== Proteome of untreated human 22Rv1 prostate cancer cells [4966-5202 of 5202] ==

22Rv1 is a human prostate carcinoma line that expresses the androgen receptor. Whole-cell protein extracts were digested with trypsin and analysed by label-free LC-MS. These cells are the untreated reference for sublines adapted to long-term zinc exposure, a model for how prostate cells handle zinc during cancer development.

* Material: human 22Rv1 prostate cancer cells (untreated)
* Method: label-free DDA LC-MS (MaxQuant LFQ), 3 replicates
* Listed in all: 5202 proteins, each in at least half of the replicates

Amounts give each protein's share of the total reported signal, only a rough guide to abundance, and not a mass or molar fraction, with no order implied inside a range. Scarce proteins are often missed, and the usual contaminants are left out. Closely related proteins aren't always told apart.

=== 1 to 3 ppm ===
* AAR2 – Protein AAR2 homolog
* ADIPOR1 – Adiponectin receptor protein 1
* AGRN – Agrin
* AMDHD2 – N-acetylglucosamine-6-phosphate deacetylase
* ANTXR1 – Anthrax toxin receptor 1
* APC – Adenomatous polyposis coli protein
* APOE – Apolipoprotein E
* ARHGAP29 – Rho GTPase-activating protein 29
* ARRDC1 – Arrestin domain-containing protein 1
* ASB6 – Ankyrin repeat and SOCS box protein 6
* ATL1 – Atlastin-1
* ATP13A3 – Polyamine-transporting ATPase 13A3
* ATP5IF1 – ATPase inhibitor, mitochondrial
* ATRN – Attractin
* BCAS3 – BCAS3 microtubule associated cell migration factor
* BCR – Breakpoint cluster region protein
* BRD3 – Bromodomain-containing protein 3
* C4B/C4A – Complement C4-B
* C9orf72 – Guanine nucleotide exchange factor C9orf72
* CAMKK2 – Calcium/calmodulin-dependent protein kinase kinase 2
* CANT1 – Soluble calcium-activated nucleotidase 1
* CAPN5 – Calpain-5
* CARNMT1 – Carnosine N-methyltransferase
* CDC123 – Translation initiation factor eIF2 assembly protein
* CDCA8 – Borealin
* CDH2 – Cadherin-2
* CENPL – Centromere protein L
* CHEK1 – Serine/threonine-protein kinase Chk1
* CNNM4 – Metal transporter CNNM4
* COMMD1 – COMM domain-containing protein 1
* COMMD6 – COMM domain-containing protein 6
* COMMD7 – COMM domain-containing protein 7
* COX7A2L – Cytochrome c oxidase subunit 7A2-like, mitochondrial
* CRYBG3 – Very large A-kinase anchor protein
* CRYZL1 – Quinone oxidoreductase-like protein 1
* CTNNAL1 – Alpha-catulin
* CTSF – Cathepsin F
* DCTN5 – Dynactin subunit 5
* DGKE – Diacylglycerol kinase epsilon
* DHX32 – Putative pre-mRNA-splicing factor ATP-dependent RNA helicase DHX32
* DHX33 – ATP-dependent RNA helicase DHX33
* DIAPH3 – Protein diaphanous homolog 3
* DLG3 – Disks large homolog 3
* DNAJB2 – DnaJ homolog subfamily B member 2
* DPAGT1 – UDP-N-acetylglucosamine--dolichyl-phosphate N-acetylglucosaminephosphotransferase
* DPH2 – 2-(3-amino-3-carboxypropyl)histidine synthase subunit 2
* DPH6 – Diphthine--ammonia ligase
* DPYD – Dihydropyrimidine dehydrogenase [NADP(+)]
* DYM – Dymeclin
* E2F3 – Transcription factor E2F3
* E4F1 – Transcription factor E4F1
* EHBP1L1 – EH domain-binding protein 1-like protein 1
* ELP5 – Elongator complex protein 5
* ESRRA/ESRRB – Steroid hormone receptor ERR1
* ETNK1 – Ethanolamine kinase 1
* FAM120B – Constitutive coactivator of peroxisome proliferator-activated receptor gamma
* FARP2 – FERM, ARHGEF and pleckstrin domain-containing protein 2
* FBXO30 – F-box only protein 30
* FER – Tyrosine-protein kinase Fer
* FN1 – Fibronectin
* FNDC3A – Fibronectin type-III domain-containing protein 3A
* FSAF1 – 40S small subunit processome assembly factor 1
* FTSJ1 – tRNA (cytidine(32)/guanosine(34)-2'-O)-methyltransferase
* FUT11 – GDP-fucose protein O-fucosyltransferase 4
* GDPD1 – Lysophospholipase D GDPD1
* GMIP – GEM-interacting protein
* GPATCH1 – G patch domain-containing protein 1
* GPR180 – Integral membrane protein GPR180
* GRB10 – Growth factor receptor-bound protein 10
* GUF1 – Translation factor GUF1, mitochondrial
* H0YC42 – Tumor protein D52
* HAUS6 – HAUS augmin-like complex subunit 6
* HERC2 – E3 ubiquitin-protein ligase HERC2
* HFM1 – Probable ATP-dependent DNA helicase HFM1
* HGFAC – Hepatocyte growth factor activator serine protease
* HMGXB4 – HMG domain-containing protein 4
* HNF4G/HNF4A – Hepatocyte nuclear factor 4-gamma
* IBTK – Inhibitor of Bruton tyrosine kinase
* IFIT5 – Interferon-induced protein with tetratricopeptide repeats 5
* IFRD2 – Interferon-related developmental regulator 2
* IFT122 – Intraflagellar transport protein 122 homolog
* IGF2BP1 – Insulin-like growth factor 2 mRNA-binding protein 1
* INPP4A – Inositol polyphosphate-4-phosphatase type I A
* INTS15 – Integrator complex subunit 15
* IRS1 – Insulin receptor substrate 1
* ISG20 – Interferon-stimulated gene 20 kDa protein
* ITPR2 – Inositol 1,4,5-trisphosphate-gated calcium channel ITPR2
* KCNAB2 – Voltage-gated potassium channel subunit beta-2
* KDM3A – Lysine-specific demethylase 3A
* KDM4B – Lysine-specific demethylase 4B
* KIN – DNA/RNA-binding protein KIN17
* KLHDC4 – Kelch domain-containing protein 4
* KLHL22 – Kelch-like protein 22
* KXD1 – KxDL motif-containing protein 1
* LAPTM4A – Lysosomal-associated transmembrane protein 4A
* LRRC42 – Leucine-rich repeat-containing protein 42
* LTBP1 – Latent-transforming growth factor beta-binding protein 1
* MAGED1 – Melanoma-associated antigen D1
* MAP3K6 – Mitogen-activated protein kinase kinase kinase 6
* MAP4K5 – Mitogen-activated protein kinase kinase kinase kinase 5
* MAPDA – N6-Methyl-AMP deaminase
* MASTL – Serine/threonine-protein kinase greatwall
* MCRIP1 – Mapk-regulated corepressor-interacting protein 1
* MED13 – Mediator of RNA polymerase II transcription subunit 13
* MED18 – Mediator of RNA polymerase II transcription subunit 18
* MET – Hepatocyte growth factor receptor
* METTL15/METTL15P1 – 12S rRNA N(4)-cytidine methyltransferase METTL15
* METTL2B – tRNA N(3)-cytidine methyltransferase METTL2B
* MICALL1 – MICAL-like protein 1
* MID1 – E3 ubiquitin-protein ligase Midline-1
* MIF4GD – MIF4G domain-containing protein
* MOCOS – Molybdenum cofactor sulfurase
* MON1B – Vacuolar fusion protein MON1 homolog B
* MPP2 – MAGUK p55 subfamily member 2
* MPV17L2 – Mpv17-like protein 2
* MTMR14 – Phosphatidylinositol-3,5-bisphosphate 3-phosphatase MTMR14
* MTUS1 – Microtubule-associated tumor suppressor 1
* NCS1 – Neuronal calcium sensor 1
* NMT2 – Glycylpeptide N-tetradecanoyltransferase 2
* NOL8 – Nucleolar protein 8
* NOTCH1 – Neurogenic locus notch homolog protein 1
* NSD1 – Histone-lysine N-methyltransferase, H3 lysine-36 specific
* NSMCE2 – E3 SUMO-protein ligase NSE2
* NTAQ1 – Protein N-terminal glutamine amidohydrolase
* NUDT6 – Nucleoside diphosphate-linked moiety X motif 6
* NUMBL – Numb-like protein
* OAS3 – 2'-5'-oligoadenylate synthase 3
* PACC1 – Proton-activated chloride channel
* PARL – Presenilin-associated rhomboid-like protein, mitochondrial
* PCIF1 – mRNA (2'-O-methyladenosine-N(6)-)-methyltransferase
* PDK3 – [Pyruvate dehydrogenase (acetyl-transferring)] kinase isozyme 3, mitochondrial
* PHF1 – PHD finger protein 1
* PIAS2/PIAS3 – E3 SUMO-protein ligase PIAS2
* PIK3CA – Phosphatidylinositol 4,5-bisphosphate 3-kinase catalytic subunit alpha isoform
* PIP4K2B – Phosphatidylinositol 5-phosphate 4-kinase type-2 beta
* PISD – Phosphatidylserine decarboxylase proenzyme, mitochondrial
* PLPP3 – Phospholipid phosphatase 3
* PLTP – Phospholipid transfer protein
* PLXNA1 – Plexin-A1
* PMS1 – PMS1 protein homolog 1
* PPL – Periplakin
* PPP1R16A – Protein phosphatase 1 regulatory subunit 16A
* PPP4R3B – Serine/threonine-protein phosphatase 4 regulatory subunit 3B
* PPP6R2 – Serine/threonine-protein phosphatase 6 regulatory subunit 2
* PTPRA – Receptor-type tyrosine-protein phosphatase alpha
* PTPRJ – Receptor-type tyrosine-protein phosphatase eta
* PXDN – Peroxidasin homolog
* RAB4B – Ras-related protein Rab-4B
* RAC2 – Ras-related C3 botulinum toxin substrate 2
* RANGRF – Ran guanine nucleotide release factor
* RAPGEF6 – Rap guanine nucleotide exchange factor 6
* RB1CC1 – RB1-inducible coiled-coil protein 1
* RBKS – Ribokinase
* RBM5 – RNA-binding protein 5
* RCE1 – CAAX prenyl protease 2
* RETREG2 – Reticulophagy regulator 2
* RETSAT – All-trans-retinol 13,14-reductase
* RGL2 – Ral guanine nucleotide dissociation stimulator-like 2
* RHPN2 – Rhophilin-2
* RICTOR – Rapamycin-insensitive companion of mTOR
* RIGI – Antiviral innate immune response receptor RIG-I
* RIOK2 – Serine/threonine-protein kinase RIO2
* RMND1 – Required for meiotic nuclear division protein 1 homolog
* RPP14 – Ribonuclease P protein subunit p14
* RREB1 – Ras-responsive element-binding protein 1
* RUFY2 – RUN and FYVE domain-containing protein 2
* SCAP – Sterol regulatory element-binding protein cleavage-activating protein
* SCGN – Secretagogin
* SENP7 – Sentrin-specific protease 7
* SESN2 – Sestrin-2
* SEZ6L2 – Seizure 6-like protein 2
* SFXN2 – Sideroflexin-2
* SHARPIN – Sharpin
* SLC1A3 – Excitatory amino acid transporter 1
* SNAP47 – Synaptosomal-associated protein 47
* SNRNP27 – U4/U6.U5 small nuclear ribonucleoprotein 27 kDa protein
* SORT1 – Sortilin
* SPDL1 – Protein Spindly
* SQLE – Squalene monooxygenase
* SRGAP1 – SLIT-ROBO Rho GTPase-activating protein 1
* STAP2 – Signal-transducing adaptor protein 2
* STXBP5 – Syntaxin-binding protein 5
* SYNGR1 – Synaptogyrin-1
* TANC1 – Protein TANC1
* TAX1BP1 – Tax1-binding protein 1
* TCP11L1 – T-complex protein 11-like protein 1
* THADA – tRNA (32-2'-O)-methyltransferase regulator THADA
* TIPIN – TIMELESS-interacting protein
* TLCD1 – TLC domain-containing protein 1
* TMEM132A – Transmembrane protein 132A
* TRAPPC10 – Trafficking protein particle complex subunit 10
* TRAPPC13 – Trafficking protein particle complex subunit 13
* TRIM21 – E3 ubiquitin-protein ligase TRIM21
* TRIO – Triple functional domain protein
* TRMT61B – tRNA (adenine(58)-N(1))-methyltransferase, mitochondrial
* TSC1 – Hamartin
* TSPAN15 – Tetraspanin-15
* TTK – Dual specificity protein kinase TTK
* TXNDC15 – Thioredoxin domain-containing protein 15
* TYW1B/TYW1 – S-adenosyl-L-methionine-dependent tRNA 4-demethylwyosine synthase TYW1B
* UBAP1 – Ubiquitin-associated protein 1
* UBE2L6 – Ubiquitin/ISG15-conjugating enzyme E2 L6
* UBE3B – Ubiquitin-protein ligase E3B
* UBL7 – Ubiquitin-like protein 7
* ULK1 – Serine/threonine-protein kinase ULK1
* ULK3 – Serine/threonine-protein kinase ULK3
* UNC93B1 – Protein unc-93 homolog B1
* USP28 – Ubiquitin carboxyl-terminal hydrolase 28
* USP40 – Ubiquitin carboxyl-terminal hydrolase 40
* WBP4 – WW domain-binding protein 4
* WDR59 – GATOR2 complex protein WDR59
* WDR89 – WD repeat-containing protein 89
* WEE1 – Wee1-like protein kinase
* WFS1 – Wolframin
* XPO6 – Exportin-6
* YEATS2 – YEATS domain-containing protein 2
* YJU2 – Splicing factor YJU2
* ZBTB11 – Zinc finger and BTB domain-containing protein 11
* ZBTB21 – Zinc finger and BTB domain-containing protein 21
* ZCCHC3 – Zinc finger CCHC domain-containing protein 3
* ZDHHC17 – Palmitoyltransferase ZDHHC17
* ZER1 – Protein zer-1 homolog
* ZYG11B – Protein zyg-11 homolog B

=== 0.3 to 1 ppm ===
* ANTXR2 – Anthrax toxin receptor 2
* ARHGAP21 – Rho GTPase-activating protein 21
* ATG9A – Autophagy-related protein 9A
* AURKA – Aurora kinase A
* BSPRY – B box and SPRY domain-containing protein
* DGKQ – Diacylglycerol kinase theta
* FHIP2B – FHF complex subunit HOOK-interacting protein 2B
* GFER – FAD-linked sulfhydryl oxidase ALR
* JMJD7 – Bifunctional peptidase and (3S)-lysyl hydroxylase JMJD7
* RAPGEF1 – Rap guanine nucleotide exchange factor 1
* SLC39A7 – Zinc transporter SLC39A7
* SLC5A6 – Sodium-dependent multivitamin transporter

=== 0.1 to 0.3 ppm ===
* DMD – Dystrophin
* FAM200C – Protein FAM200C